myosin-8 isoform X1 (XP_020921928.1) in Sus scrofa

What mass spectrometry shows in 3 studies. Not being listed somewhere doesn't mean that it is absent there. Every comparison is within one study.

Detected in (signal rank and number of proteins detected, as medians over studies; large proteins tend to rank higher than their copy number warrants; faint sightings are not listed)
* skeletal muscle (upper arm) — no. 11 of 1600 (1 study)
* skeletal muscle (thigh) — no. 12 of 1700 (1 study)

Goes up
* satellite cells isolated from skeletal muscle of 3-day-old pigs and expanded in culture; differentiated vs proliferating, DMD: 13× (n=4)
* skeletal muscle of domestic pigs; DMD exon 52 deletion vs wild type, 4 months old: 2.8× (n=4)